== Protein rot1 (rot1), Schizosaccharomyces pombe ==

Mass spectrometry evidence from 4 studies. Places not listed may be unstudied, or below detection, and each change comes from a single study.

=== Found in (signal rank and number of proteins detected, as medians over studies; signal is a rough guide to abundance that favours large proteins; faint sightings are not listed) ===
* cultured cells  no. 1900 of 3000 (2 studies, 1500 to 2200)

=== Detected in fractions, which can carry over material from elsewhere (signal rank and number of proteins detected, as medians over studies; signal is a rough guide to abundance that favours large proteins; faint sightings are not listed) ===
* cultured cells, culture medium  no. 750 of 2800 (1 study)

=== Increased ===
* phosphate starvation for 12 h vs phosphate-replete medium [culture medium of Schizosaccharomyces pombe cells grown in defined synthetic medium for 12 h]: 2x (n=3)

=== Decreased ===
* phosphate-free medium for 8 h vs before starvation [Schizosaccharomyces pombe whole-cell lysates]: 1.4x
* phosphate-free medium for 12 h vs before starvation [Schizosaccharomyces pombe whole-cell lysates]: 1.7x
* phosphate-free medium for 24 h vs before starvation [Schizosaccharomyces pombe whole-cell lysates]: 1.8x